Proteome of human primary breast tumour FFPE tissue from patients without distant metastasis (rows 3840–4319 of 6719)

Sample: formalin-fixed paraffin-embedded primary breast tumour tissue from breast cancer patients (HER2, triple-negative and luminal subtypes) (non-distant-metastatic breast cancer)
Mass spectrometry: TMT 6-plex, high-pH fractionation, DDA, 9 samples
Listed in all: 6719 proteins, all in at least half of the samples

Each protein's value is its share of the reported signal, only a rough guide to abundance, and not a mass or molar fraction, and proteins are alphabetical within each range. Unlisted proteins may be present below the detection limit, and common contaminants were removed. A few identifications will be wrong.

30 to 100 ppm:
ADAM15, Disintegrin and metalloproteinase domain-containing protein 15
ADNP, Activity-dependent neuroprotector homeobox protein
ADPRH, ADP-ribosylhydrolase ARH1
AMACR, Alpha-methylacyl-CoA racemase
ARHGAP30, Rho GTPase-activating protein 30
ARL6IP4, ADP-ribosylation factor-like protein 6-interacting protein 4
ATL1, Atlastin-1
ATPAF1, ATP synthase mitochondrial F1 complex assembly factor 1
BACC1, BPTF-associated chromatin complex component 1
BCR, Breakpoint cluster region protein
BTAF1, TATA-binding protein-associated factor 172
C17orf75, Protein Njmu-R1
CD55, Complement decay-accelerating factor
CDK13, Cyclin-dependent kinase 13
CEP170B, Centrosomal protein of 170 kDa protein B
CHKB, Choline/ethanolamine kinase
CHMP6, Charged multivesicular body protein 6
CHORDC1, Cysteine and histidine-rich domain-containing protein 1
CHPF, Chondroitin sulfate synthase 2
CLN5, Bis(monoacylglycero)phosphate synthase CLN5
CORO2A, Coronin-2A
CPSF3, Cleavage and polyadenylation specificity factor subunit 3
CYP7B1, Cytochrome P450 7B1
DIMT1, Dimethyladenosine transferase
EGLN1, Egl nine homolog 1
ELMOD2, ELMO domain-containing protein 2
ENY2, Transcription and mRNA export factor ENY2
ERC1, ELKS/Rab6-interacting/CAST family member 1
ERCC2, General transcription and DNA repair factor IIH helicase subunit XPD
FAR1, Fatty acyl-CoA reductase 1
FBXL20, F-box/LRR-repeat protein 20
FCSK, L-fucose kinase
FGL2, Fibroleukin
GAL3ST4, Galactose-3-O-sulfotransferase 4
GCC1, GRIP and coiled-coil domain-containing protein 1
GGCX, Vitamin K-dependent gamma-carboxylase
GNB1L, Guanine nucleotide-binding protein subunit beta-like protein 1
GNG2, Guanine nucleotide-binding protein subunit gamma
GTF2B, Transcription initiation factor IIB
HMGCS1, Hydroxymethylglutaryl-CoA synthase, cytoplasmic
HOOK3, Protein Hook homolog 3
HYPK, Huntingtin-interacting protein K
IGFALS, Insulin-like growth factor-binding protein complex acid labile subunit
INTS5, Integrator complex subunit 5
ITGA11, Integrin alpha-11
KRR1, KRR1 small subunit processome component homolog
LMO7, LIM domain only protein 7
LSG1, Large subunit GTPase 1 homolog
LTN1, E3 ubiquitin-protein ligase listerin
MAN2C1, Alpha-mannosidase 2C1
MAP2, Microtubule-associated protein 2
MCEE, Methylmalonyl-CoA epimerase, mitochondrial
ME3, NADP-dependent malic enzyme, mitochondrial
MEAK7, MTOR-associated protein MEAK7
MFF, Mitochondrial fission factor
MGA, MAX gene-associated protein
MMTAG2, Multiple myeloma tumor-associated protein 2
MRPS10, Small ribosomal subunit protein uS10m
MRPS25, Small ribosomal subunit protein mS25
MTARC1, Mitochondrial amidoxime-reducing component 1
NDUFB11, NADH dehydrogenase [ubiquinone] 1 beta subcomplex subunit 11, mitochondrial
NDUFS6, NADH dehydrogenase [ubiquinone] iron-sulfur protein 6, mitochondrial
NEDD4, E3 ubiquitin-protein ligase NEDD4
NFU1, NFU1 iron-sulfur cluster scaffold homolog, mitochondrial
NIP7, 60S ribosome subunit biogenesis protein NIP7 homolog
NOB1, RNA-binding protein NOB1
NUDT2, Bis(5'-nucleosyl)-tetraphosphatase [asymmetrical]
OPA3, Optic atrophy 3 protein
PGLYRP2, N-acetylmuramoyl-L-alanine amidase
POLR2C, DNA-directed RNA polymerase II subunit RPB3
PRKRIP1, PRKR-interacting protein 1
PTPN12, Tyrosine-protein phosphatase non-receptor type 12
RAB8B, Ras-related protein Rab-8B
RABGEF1, Rab5 GDP/GTP exchange factor
RFX1, MHC class II regulatory factor RFX1
RRAGC, Ras-related GTP-binding protein C
RTF1, RNA polymerase-associated protein RTF1 homolog
RUNDC1, RUN domain-containing protein 1
SDAD1, Protein SDA1 homolog
SDE2, Splicing regulator SDE2
SETD3, Actin-histidine N-methyltransferase
SF3B4, Splicing factor 3B subunit 4
SFSWAP, Splicing factor, suppressor of white-apricot homolog
SIRT3, NAD-dependent protein deacetylase sirtuin-3, mitochondrial
SLC1A4, Neutral amino acid transporter A
SLC25A19, Mitochondrial thiamine pyrophosphate carrier
SMARCC1, SWI/SNF complex subunit SMARCC1
SMARCD1, SWI/SNF-related matrix-associated actin-dependent regulator of chromatin subfamily D member 1
SNRPC, U1 small nuclear ribonucleoprotein C
SNTB1, Beta-1-syntrophin
SPART, Spartin
SPG7, Mitochondrial inner membrane m-AAA protease component paraplegin
STARD3, StAR-related lipid transfer protein 3
STRN3, Striatin-3
SYPL1, Synaptophysin-like protein 1
TEP1, Telomerase protein component 1
TIGAR, Fructose-2,6-bisphosphatase TIGAR
TIMP1, Metalloproteinase inhibitor 1
TM7SF2, Delta(14)-sterol reductase TM7SF2
TPBG, Trophoblast glycoprotein
TPD52L1, Tumor protein D53
TRIP11, Thyroid receptor-interacting protein 11
UBAC2, Ubiquitin-associated domain-containing protein 2
UBE2E2, Ubiquitin-conjugating enzyme E2 E2
VIRMA, Protein virilizer homolog
VPS8, Vacuolar protein sorting-associated protein 8 homolog
WASHC3, WASH complex subunit 3
WDR45B, WD repeat domain phosphoinositide-interacting protein 3
XRN1, 5'-3' exoribonuclease 1
ZC3H13, Zinc finger CCCH domain-containing protein 13
ZFYVE26, Zinc finger FYVE domain-containing protein 26
ZNF326, DBIRD complex subunit ZNF326

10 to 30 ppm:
ADARB1, Double-stranded RNA-specific editase 1
ADCK5, Uncharacterized aarF domain-containing protein kinase 5
AGAP2, Arf-GAP with GTPase, ANK repeat and PH domain-containing protein 2
AGAP3, Arf-GAP with GTPase, ANK repeat and PH domain-containing protein 3
AGO3, Protein argonaute-3
AGTRAP, Type-1 angiotensin II receptor-associated protein
AKAP17A, A-kinase anchor protein 17A
AKR1C2, Aldo-keto reductase family 1 member C2
AKT1S1, Proline-rich AKT1 substrate 1
ALG5, Dolichyl-phosphate beta-glucosyltransferase
AMPH, Amphiphysin
ANAPC7, Anaphase-promoting complex subunit 7
ANKHD1, Ankyrin repeat and KH domain-containing protein 1
ANKLE2, Ankyrin repeat and LEM domain-containing protein 2
ANO6, Anoctamin-6
APBB1IP, Amyloid beta A4 precursor protein-binding family B member 1-interacting protein
APOH, Beta-2-glycoprotein 1
ARHGEF11, Rho guanine nucleotide exchange factor 11
ARHGEF5, Rho guanine nucleotide exchange factor 5
ARID1B, AT-rich interactive domain-containing protein 1B
ARIH1, E3 ubiquitin-protein ligase ARIH1
ARMC9, LisH domain-containing protein ARMC9
ATG12, Ubiquitin-like protein ATG12
ATP5MK, ATP synthase F(0) complex subunit k, mitochondrial
ATPAF2, ATP synthase mitochondrial F1 complex assembly factor 2
BABAM2, BRISC and BRCA1-A complex member 2
BAG1, BAG family molecular chaperone regulator 1
BAZ1B, Tyrosine-protein kinase BAZ1B
BCAP29, B-cell receptor-associated protein 29
BCAS3, BCAS3 microtubule associated cell migration factor
BCKDK, Branched-chain alpha-ketoacid dehydrogenase kinase
BCL7C, B-cell CLL/lymphoma 7 protein family member C
BET1L, BET1-like protein
BLTP2, Bridge-like lipid transfer protein family member 2
BTK, Tyrosine-protein kinase BTK
BUD31, Protein BUD31 homolog
C19orf25, UPF0449 protein C19orf25
C2, Complement C2
C2CD2L, Phospholipid transfer protein C2CD2L
C6, Complement component C6
C6orf132, Uncharacterized protein C6orf132
C7, Complement component C7
C8orf33, UPF0488 protein C8orf33
CALB2, Calretinin
CASC3, Protein CASC3
CASP7, Caspase-7
CBL, E3 ubiquitin-protein ligase CBL
CBR4, 3-oxoacyl-[acyl-carrier-protein] reductase
CBX8, Chromobox protein homolog 8
CCZ1B, Vacuolar fusion protein CCZ1 homolog B
CD5, T-cell surface glycoprotein CD5
CDC42EP1, Cdc42 effector protein 1
CDK12, Cyclin-dependent kinase 12
CDK7, Cyclin-dependent kinase 7
CDKAL1, Threonylcarbamoyladenosine tRNA methylthiotransferase
CETN2, Centrin-2
CFDP1, Craniofacial development protein 1
CFL2, Cofilin-2
CLCC1, Chloride channel CLIC-like protein 1
CLCN7, Chloride channel protein
CMTR1, Cap-specific mRNA (nucleoside-2'-O-)-methyltransferase 1
CNOT2, CCR4-NOT transcription complex subunit 2
COL16A1, Collagen alpha-1(XVI) chain
COMMD2, COMM domain-containing protein 2
COMMD9, COMM domain-containing protein 9
CPSF2, Cleavage and polyadenylation specificity factor subunit 2
CPXM1, Probable carboxypeptidase X1
CREBBP, CREB-binding protein
CRELD1, Protein disulfide isomerase CRELD1
CSTF2T, Cleavage stimulation factor subunit 2 tau variant
CTSL, Procathepsin L
CTU2, Cytoplasmic tRNA 2-thiolation protein 2
CUX1, Homeobox protein cut-like 1
CXXC1, CXXC-type zinc finger protein 1
CYP4X1, Cytochrome P450 4X1
CYTH3, Cytohesin-3
D2HGDH, D-2-hydroxyglutarate dehydrogenase, mitochondrial
DAPK3, Death-associated protein kinase 3
DCAKD, Dephospho-CoA kinase domain-containing protein
DCUN1D5, DCN1-like protein 5
DDX39A, ATP-dependent RNA helicase DDX39A
DDX41, Probable ATP-dependent RNA helicase DDX41
DHFR, Dihydrofolate reductase
DHRS11, Dehydrogenase/reductase SDR family member 11
DOCK4, Dedicator of cytokinesis protein 4
DPY30, Protein dpy-30 homolog
DTNB, Dystrobrevin beta
DTNBP1, Dysbindin
DVL2, Segment polarity protein dishevelled homolog DVL-2
ECSIT, Evolutionarily conserved signaling intermediate in Toll pathway, mitochondrial
EDEM3, ER degradation-enhancing alpha-mannosidase-like protein 3
EI24, Etoposide-induced protein 2.4 homolog
ELP6, Elongator complex protein 6
EMC4, ER membrane protein complex subunit 4
EML1, Echinoderm microtubule-associated protein-like 1
ENDOD1, Endonuclease domain-containing 1 protein
EPHB4, Ephrin type-B receptor 4
EXD2, Exonuclease 3'-5' domain-containing protein 2
FADD, FAS-associated death domain protein
FAM114A2, Protein FAM114A2
FARS2, Phenylalanine--tRNA ligase, mitochondrial
FBLIM1, Filamin-binding LIM protein 1
FBXO7, F-box only protein 7
FCGR2C, Low affinity immunoglobulin gamma Fc region receptor II-c
FHIT, Bis(5'-adenosyl)-triphosphatase
FHL3, Four and a half LIM domains protein 3
FNDC1, Fibronectin type III domain-containing protein 1
FNDC3B, Fibronectin type III domain-containing protein 3B
FOXRED1, FAD-dependent oxidoreductase domain-containing protein 1
FPGT, Fucose-1-phosphate guanylyltransferase
FRMD8, FERM domain-containing protein 8
GATD1, Glutamine amidotransferase-like class 1 domain-containing protein 1
GDPD1, Lysophospholipase D GDPD1
GDPGP1, GDP-D-glucose phosphorylase 1
GID8, Glucose-induced degradation protein 8 homolog
GIMAP8, GTPase IMAP family member 8
GJA9-MYCBP, Protein GJA9-MYCBP
GLYR1, Cytokine-like nuclear factor N-PAC
GNE, Bifunctional UDP-N-acetylglucosamine 2-epimerase/N-acetylmannosamine kinase
GNG7, Guanine nucleotide-binding protein G(I)/G(S)/G(O) subunit gamma-7
GPKOW, G-patch domain and KOW motifs-containing protein
GPR107, Protein GPR107
GRSF1, G-rich sequence factor 1
GRWD1, Glutamate-rich WD repeat-containing protein 1
GSK3B, Glycogen synthase kinase-3 beta
GSTM5, Glutathione S-transferase Mu 5
GSTT2, Glutathione S-transferase theta-2
GTF2E1, General transcription factor IIE subunit 1
GTF3C5, General transcription factor 3C polypeptide 5
GTPBP3, 5-taurinomethyluridine-[tRNA] synthase subunit GTPB3, mitochondrial
GTPBP6, Putative GTP-binding protein 6
HAT1, Histone acetyltransferase type B catalytic subunit
HDAC7, Histone deacetylase
HDDC3, Guanosine-3',5'-bis(diphosphate) 3'-pyrophosphohydrolase MESH1
HEATR3, HEAT repeat-containing protein 3
HEXIM1, Protein HEXIM1
HLA-DMB, HLA class II histocompatibility antigen, DM beta chain
HMCN1, Hemicentin-1
HTRA1, Serine protease HTRA1
HYI, Hydroxypyruvate isomerase
ICAM3, Intercellular adhesion molecule 3
IFI44L, Interferon-induced protein 44-like
IFIT5, Interferon-induced protein with tetratricopeptide repeats 5
IGBP1, Immunoglobulin-binding protein 1
IMPDH1, Inosine-5'-monophosphate dehydrogenase 1
INTS8, Integrator complex subunit 8
IRF2BPL, Probable E3 ubiquitin-protein ligase IRF2BPL
ISCA2, Iron-sulfur cluster assembly 2 homolog, mitochondrial
ISOC2, Isochorismatase domain-containing protein 2
ITPR1, Inositol 1,4,5-trisphosphate-gated calcium channel ITPR1
JAK1, Tyrosine-protein kinase JAK1
KDM2A, Lysine-specific demethylase 2A
KDSR, 3-ketodihydrosphingosine reductase
KLKB1, Plasma kallikrein heavy chain
KYNU, Kynureninase
LAGE3, EKC/KEOPS complex subunit LAGE3
LARP4, La-related protein 4
LENG9, Leukocyte receptor cluster member 9
LHPP, Phospholysine phosphohistidine inorganic pyrophosphate phosphatase
LIX1L, LIX1-like protein
LOXL2, Lysyl oxidase homolog 2
LYRM2, LYR motif-containing protein 2
M6PR, Cation-dependent mannose-6-phosphate receptor
MAEA, Macrophage erythroblast attacher
MAGED1, Melanoma-associated antigen D1
MAN1A2, Mannosyl-oligosaccharide 1,2-alpha-mannosidase IB
MAP3K7, Mitogen-activated protein kinase kinase kinase 7
MAX, Protein max
MDC1, Mediator of DNA damage checkpoint protein 1
MECR, Enoyl-[acyl-carrier-protein] reductase, mitochondrial
MED16, Mediator of RNA polymerase II transcription subunit 16
MED18, Mediator of RNA polymerase II transcription subunit 18
MED23, Mediator of RNA polymerase II transcription subunit 23
MEX3D, RNA-binding protein MEX3D
MGLL, Monoglyceride lipase
MIDEAS, Mitotic deacetylase-associated SANT domain protein
MIF4GD, MIF4G domain-containing protein
MKRN2, E3 ubiquitin-protein ligase makorin-2
MMP11, Stromelysin-3
MON1B, Vacuolar fusion protein MON1 homolog B
MPC2, Mitochondrial pyruvate carrier 2
MRPL18, Large ribosomal subunit protein uL18m
MRPL27, Large ribosomal subunit protein bL27m
MRPL41, Large ribosomal subunit protein mL41
MRPL55, Large ribosomal subunit protein mL55
MRPS12, Small ribosomal subunit protein uS12m
MRPS14, Small ribosomal subunit protein uS14m
MRPS17, 28S ribosomal protein S17, mitochondrial
MRPS18B, Small ribosomal subunit protein mS40
MSRA, Mitochondrial peptide methionine sulfoxide reductase
MT-CO1, Cytochrome c oxidase subunit 1
MT-ND4, NADH-ubiquinone oxidoreductase chain 4
MTHFR, Methylenetetrahydrofolate reductase (NADPH)
MTMR2, Phosphatidylinositol-3,5-bisphosphate 3-phosphatase MTMR2
MTR, Methionine synthase
MTRES1, Mitochondrial transcription rescue factor 1
MTX3, Metaxin-3
MYD88, Myeloid differentiation primary response protein MyD88
MYH7, Myosin-7
NAA30, N-alpha-acetyltransferase 30
NAT14, Probable N-acetyltransferase 14
NBN, Nibrin
NCCRP1, F-box only protein 50
NDC1, Nucleoporin NDC1
NDUFB8, NADH dehydrogenase [ubiquinone] 1 beta subcomplex subunit 8, mitochondrial
NECAP1, Adaptin ear-binding coat-associated protein 1
NELFA, Negative elongation factor A
NF2, Merlin
NFIX, Nuclear factor 1 X-type
NIFK, MKI67 FHA domain-interacting nucleolar phosphoprotein
NKRF, NF-kappa-B-repressing factor
NOC4L, Nucleolar complex protein 4 homolog
NOL3, Nucleolar protein 3
NOL6, Nucleolar protein 6
NOL7, U3 small nucleolar RNA-associated protein NOL7
NOTCH3, Neurogenic locus notch homolog protein 3
NPL, N-acetylneuraminate lyase
NRBP1, Nuclear receptor-binding protein
NUDT1, Oxidized purine nucleoside triphosphate hydrolase
OBSL1, Obscurin-like protein 1
OSBPL10, Oxysterol-binding protein-related protein 10
OXSM, 3-oxoacyl-[acyl-carrier-protein] synthase, mitochondrial
PAAF1, Proteasomal ATPase-associated factor 1
PAF1, RNA polymerase II-associated factor 1 homolog
PARN, Poly(A)-specific ribonuclease PARN
PCYOX1L, Prenylcysteine oxidase 1-like
PDF, Peptide deformylase, mitochondrial
PELO, Protein pelota homolog
PEX6, Peroxisomal ATPase PEX6
PGM5, Phosphoglucomutase-like protein 5
PHC2, Polyhomeotic-like protein 2
PHLDB3, Pleckstrin homology-like domain family B member 3
PIK3CB, Phosphatidylinositol 4,5-bisphosphate 3-kinase catalytic subunit beta isoform
PIP5K1C, Phosphatidylinositol 4-phosphate 5-kinase type-1 gamma
PLEKHA2, Pleckstrin homology domain-containing family A member 2
PLSCR3, Phospholipid scramblase 3
PLXNA1, Plexin-A1
PM20D2, Xaa-Arg dipeptidase
PNKD, Probable thioesterase PNKD
PNO1, RNA-binding protein PNO1
POLE3, DNA polymerase epsilon subunit 3
POLG, DNA polymerase subunit gamma-1
POLR3A, DNA-directed RNA polymerase III subunit RPC1
PON1, Serum paraoxonase/arylesterase 1
POU2F1, POU domain, class 2, transcription factor 1
PPAN, Suppressor of SWI4 1 homolog
PPIL3, Peptidyl-prolyl cis-trans isomerase
PPP1R1B, Protein phosphatase 1 regulatory subunit 1B
PPP2R5E, Serine/threonine-protein phosphatase 2A 56 kDa regulatory subunit epsilon isoform
PRKACB, cAMP-dependent protein kinase catalytic subunit beta
PRKD2, Serine/threonine-protein kinase D2
PROM2, Prominin-2
PROS1, Vitamin K-dependent protein S
PTPRCAP, Protein tyrosine phosphatase receptor type C-associated protein
PTPRS, Receptor-type tyrosine-protein phosphatase S
PUS7, Pseudouridylate synthase 7 homolog
RAB24, Ras-related protein Rab-24
RAB2B, Ras-related protein Rab-2B
RAB30, Ras-related protein Rab-30
RAB34, Ras-related protein Rab-34, isoform NARR
RAC2, Ras-related C3 botulinum toxin substrate 2
RASIP1, Ras-interacting protein 1
RBBP5, Retinoblastoma-binding protein 5
RBM6, RNA-binding protein 6
RELCH, RAB11-binding protein RELCH
REPS2, RalBP1-associated Eps domain-containing protein 2
RICTOR, Rapamycin-insensitive companion of mTOR
RMC1, Regulator of MON1-CCZ1 complex
RPL26L1, Ribosomal protein uL24-like
RSRC1, Serine/Arginine-related protein 53
RTN3, Reticulon-3
RWDD4, RWD domain-containing protein 4
RXRB, Retinoic acid receptor RXR-beta
SAMD4B, Protein Smaug homolog 2
SARM1, NAD(+) hydrolase SARM1
SCAF4, SR-related and CTD-associated factor 4
SERPINB5, Serpin B5
SETDB1, Histone-lysine N-methyltransferase SETDB1
SGTA, Small glutamine-rich tetratricopeptide repeat-containing protein alpha
SIGIRR, Single Ig IL-1-related receptor
SIGMAR1, Sigma non-opioid intracellular receptor 1
SIL1, Nucleotide exchange factor SIL1
SLC25A29, Mitochondrial basic amino acids transporter
SLC25A35, Solute carrier family 25 member 35
SLC35A2, UDP-galactose translocator
SLC6A14, Sodium- and chloride-dependent neutral and basic amino acid transporter B(0+)
SLC7A5, Large neutral amino acids transporter small subunit 1
SLX9, Ribosome biogenesis protein SLX9 homolog
SMAD4, Mothers against decapentaplegic homolog 4
SMG8, Nonsense-mediated mRNA decay factor SMG8
SPARC
SRA1, Steroid receptor RNA activator 1
SRBD1, S1 RNA-binding domain-containing protein 1
SRCAP, Helicase SRCAP
SSU72, RNA polymerase II subunit A C-terminal domain phosphatase SSU72
STAMBP, STAM-binding protein
STK11IP, Serine/threonine-protein kinase 11-interacting protein
STK38L, Serine/threonine-protein kinase 38-like
STRADA, STE20-related kinase adapter protein alpha
STX16-NPEPL1, Protein STX16-NPEPL1
STX4, Syntaxin-4
SUMO4, Small ubiquitin-related modifier 4
SURF6, Surfeit locus protein 6
TAF2, Transcription initiation factor TFIID subunit 2
TAGLN3, Transgelin-3
TAOK2, Serine/threonine-protein kinase TAO2
TAX1BP3, Tax1-binding protein 3
TBC1D10A, TBC1 domain family member 10A
TBC1D10C, Carabin
TBC1D20, TBC1 domain family member 20
TBC1D23, TBC1 domain family member 23
TBC1D4, TBC1 domain family member 4
TBCK, TBC domain-containing protein kinase-like protein
TCEAL4, Transcription elongation factor A protein-like 4
TCF25, Ribosome quality control complex subunit TCF25
TEX2, Testis-expressed protein 2
TEX264, Testis-expressed protein 264
TFCP2, Alpha-globin transcription factor CP2
THOC1, THO complex subunit 1
THOC6, THO complex subunit 6
THSD4, Thrombospondin type-1 domain-containing protein 4
TIMM29, Mitochondrial import inner membrane translocase subunit Tim29
TIMP3, Metalloproteinase inhibitor 3
TMED1, Transmembrane emp24 domain-containing protein 1
TMEM238, Transmembrane protein 238
TMEM263, Transmembrane protein 263
TMF1, TATA element modulatory factor
TMUB1, Transmembrane and ubiquitin-like domain-containing protein 1
TMX4, Thioredoxin-related transmembrane protein 4
TNFAIP8L2, Tumor necrosis factor alpha-induced protein 8-like protein 2
TNPO2, Transportin-2
TOMM40L, Mitochondrial import receptor subunit TOM40B
TOP2B, DNA topoisomerase 2-beta
TOR1A, Torsin-1A
TOR4A, Torsin-4A
TP53I11, Tumor protein p53-inducible protein 11
TRAPPC10, Trafficking protein particle complex subunit 10
TRAPPC6B, Trafficking protein particle complex subunit 6B
TRIM26, Tripartite motif-containing protein 26
TRIP4, Activating signal cointegrator 1
TRMT61A, tRNA (adenine(58)-N(1))-methyltransferase catalytic subunit TRMT61A
TRPT1, tRNA 2'-phosphotransferase 1
TSC22D3, TSC22 domain family protein 3
TTC19, Tetratricopeptide repeat protein 19, mitochondrial
TUBB4A, Tubulin beta-4A chain
TXNDC9, Thioredoxin domain-containing protein 9
UCK2, Uridine-cytidine kinase 2
UNC13D, Protein unc-13 homolog D
VIMP, Selenoprotein S
VKORC1, Vitamin K epoxide reductase complex subunit 1
VMA22, Vacuolar ATPase assembly protein VMA22
VMAC, Vimentin-type intermediate filament-associated coiled-coil protein
VPS50, Syndetin
WAPL, Wings apart-like protein homolog
WDR46, WD repeat-containing protein 46
WDR5, WD repeat-containing protein 5
WDR6, WD repeat-containing protein 6
WDR7, WD repeat-containing protein 7
WDR70, WD repeat-containing protein 70
YAP1, Transcriptional coactivator YAP1
YTHDF1, YTH domain-containing family protein 1
YY1, Transcriptional repressor protein YY1
ZC3H7B, Zinc finger CCCH domain-containing protein 7B
ZFAND1, AN1-type zinc finger protein 1
ZG16B, Pancreatic adenocarcinoma up-regulated factor
ZNF24, Zinc finger protein 24
ZNFX1, NFX1-type zinc finger-containing protein 1
ZW10, Centromere/kinetochore protein zw10 homolog